## Large ribosomal subunit protein uL10 (rplp0) in Danio rerio

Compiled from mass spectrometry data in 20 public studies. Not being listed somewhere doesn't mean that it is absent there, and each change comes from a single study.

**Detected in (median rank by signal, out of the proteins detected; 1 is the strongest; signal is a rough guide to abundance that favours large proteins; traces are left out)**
* PAC2 cells  rank 39 of 6400 (1 study)
* retina  rank 21 of 1300 (1 study)
* endothelial cells  rank 47 of 2000 (1 study)
* larva  rank 76 of 1300 (1 study)
* embryo  rank 130 of 2700 (4 studies, 99 to 800)
* larval trunk  rank 220 of 5700 (1 study)
* liver  rank 200 of 3000 (2 studies, 170 to 240)
* atrium  rank 340 of 5300 (1 study)
* brain  rank 150 of 800 (1 study)
* ventricle  rank 380 of 5000 (1 study)
* gut  rank 130 of 480 (1 study)
* testis  rank 230 of 1100 (1 study)
* eye  rank 400 of 2700 (1 study)
* heart  rank 360 of 1200 (1 study)
* heart atrium  rank 420 of 830 (1 study)
* sperm  rank 1100 of 4700 (1 study)
* gastrointestinal tract  rank 660 of 1700 (1 study)

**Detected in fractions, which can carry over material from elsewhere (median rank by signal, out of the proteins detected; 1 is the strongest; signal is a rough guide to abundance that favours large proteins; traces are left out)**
* lens, cortex  rank 120 of 1600 (1 study)
* lens, nucleus  rank 140 of 1500 (1 study)